# VIT_05s0094g00780, Cysteine synthase in Vitis vinifera

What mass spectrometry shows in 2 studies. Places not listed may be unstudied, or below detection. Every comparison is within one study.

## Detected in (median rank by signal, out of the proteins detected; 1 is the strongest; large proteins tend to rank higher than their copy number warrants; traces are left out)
leaf — no. 110 of 2900 (1 study)
leaf (Vitis vinifera with Grapevine red blotch virus) — no. 120 of 3000 (1 study)
young leaf — no. 240 of 2400 (1 study)
young leaf (Vitis vinifera with Grapevine red blotch virus) — no. 260 of 2400 (1 study)
berry mesocarp — no. 280 of 1400 (1 study)
leaf petiole (Vitis vinifera with Grapevine red blotch virus) — no. 520 of 4000 (1 study)
leaf petiole — no. 540 of 3900 (1 study)

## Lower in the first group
veraison vs pre-veraison [berry mesocarp of Niagara Rosada grapevine]: 4.7-fold (n=3)
post-veraison vs pre-veraison [berry mesocarp of Niagara Rosada grapevine]: 8.2-fold (n=3)
post-veraison vs veraison [berry mesocarp of Niagara Rosada grapevine]: 1.7-fold (n=3)